# ATP synthase subunit C lysine N-methyltransferase (Atpsckmt) in Mus musculus

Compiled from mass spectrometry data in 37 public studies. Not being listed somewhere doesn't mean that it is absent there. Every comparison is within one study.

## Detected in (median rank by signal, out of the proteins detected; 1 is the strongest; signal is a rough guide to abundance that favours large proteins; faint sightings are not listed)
right ventricle [#1500 of 4900 (1 study)]
skeletal muscle [#2800 of 6500 (3 studies, 410 to 5200)]
brown adipose tissue [#3400 of 7900 (1 study)]
Neuro-2a cells [#3400 of 7200 (2 studies, 2800 to 4100)]
MH22a cells [#3500 of 6300 (1 study)]
kidney tubules [#3500 of 6100 (2 studies, 3000 to 4100)]
cardiomyocytes [#3400 of 5500 (1 study)]
tenocytes [#3600 of 6200 (1 study)]
hepatocytes [#3900 of 7100 (2 studies, 3800 to 4000)]
E0771 cells [#4100 of 6000 (1 study)]
ML-1 cells [#4500 of 7000 (1 study)]
embryonic fibroblasts [#5100 of 8300 (2 studies, 4300 to 5800)]
CD8+ T cells [#5100 of 7700 (1 study)]
kidney [#6200 of 11000 (1 study)]
gonadal white adipocytes [#5300 of 7600 (1 study)]
visceral adipose tissue [#5700 of 8700 (1 study)]
subcutaneous adipose tissue [#5700 of 8700 (1 study)]
liver [#5700 of 8600 (5 studies, 4600 to 5800)]
BV-2 cells [#5600 of 8100 (1 study)]
MIN6 cells [#5700 of 8300 (1 study)]

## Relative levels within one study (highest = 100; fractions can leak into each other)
fractions of 4T1 cells: motile vesicles 100, blebbisomes 81, 2800 g pellet 20, large extracellular vesicles 6

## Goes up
Compound 27 Elovl1 inhibitor (7 days) vs vehicle — membrane fraction of bone marrow cells from INR leukemic mice co-cultured with bone marrow endothelial cells — 1.5x (n=3)
high-fat diet vs normal chow diet — interscapular brown adipose tissue of mice — 1.3x (n=4)
CD3/CD28 activation for 24 h vs non-stimulated, empty vector — primary CD4+ T cells from mice transduced with an empty vector — 2.2x (n=4)
CD3/CD28 activation for 48 h vs non-stimulated, empty vector — primary CD4+ T cells from mice transduced with an empty vector — 3.3x (n=4)
CD3/CD28 stimulation for 48 h vs not stimulated, Foxk1 knockout — CD8+ T cells from wild-type mice — 3.4x (n=4)
CYLD-deficient vs wild-type, day 3 of reprogramming — mouse embryonic fibroblasts and early iPSC colonies during reprogramming with Yamanaka factors — 3x (n=3)
CYLD-deficient vs wild-type, day 4 of reprogramming — mouse embryonic fibroblasts and early iPSC colonies during reprogramming with Yamanaka factors — 2x (n=3)
Ctu1 knockout vs control, both with 50 nM rapamycin — mouse EPP2 pancreatic cancer cells with doxycycline-induced Cas9 — 1.8x (n=5)
Ssbp1 knockout vs control — ultrapure mitochondria isolated from hearts of 17-week-old mice — 1.3x (n=5)
4 weeks vs 1 week of age — kidney of C57BL/6J mice — 2.6x (n=10)
IMT vs vehicle, both on a chow diet — ultrapure mitochondria isolated from liver of adult male C57BL/6N mice on a chow diet — 1.6x (n=3)
liver-specific Lonp1 knockout vs wild type — liver of mice — 2.6x (n=3)
cold (5 °C) vs thermoneutral (30 °C), 3 weeks — subcutaneous white adipose tissue of male C57BL/6J mice — 2x (n=5)

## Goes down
Zbed6 knockout vs wild type — C2C12 mouse myoblast cells — 1.7x
FOXK1 overexpression vs empty vector, both activated with CD3/CD28 for 48 h — primary CD4+ T cells from mice transduced with a Foxk1 vector vs primary CD4+ T cells from mice transduced with an empty vector — 1.8x (n=4)
tirapazamine-resistant subline (kept in 5 µM tirapazamine) vs parental line — mouse MH22a hepatoma cells — 1.4x (n=3)
round spermatids vs late diplotene spermatocytes — sorted male germ cells from mouse testis — 2x (n=3)

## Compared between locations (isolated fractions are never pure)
MoVes vs large EVs — extracellular vesicles from mouse 4T1 breast cancer cells — 13x higher (n=3)